## Chaetomium thermophilum CTHT_0056540 Oligosaccharyltransferase subunit-like protein

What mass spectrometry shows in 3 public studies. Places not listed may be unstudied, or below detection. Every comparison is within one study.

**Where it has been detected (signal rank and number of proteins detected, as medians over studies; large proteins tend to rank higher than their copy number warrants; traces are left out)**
• cultured cells; #2300 of 5000 (1 study)
• mycelium; #2100 of 3700 (1 study)

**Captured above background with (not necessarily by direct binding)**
• ribosome-pellet fraction of anti-FLAG pull-downs from Chaetomium thermophilum membranes; SND3-TwinStrep/CCDC47-FLAG pull-down vs wild-type control pull-down, both in the ribosome-pellet fraction: quantified only in SND3/CCDC47 pellet (n=4)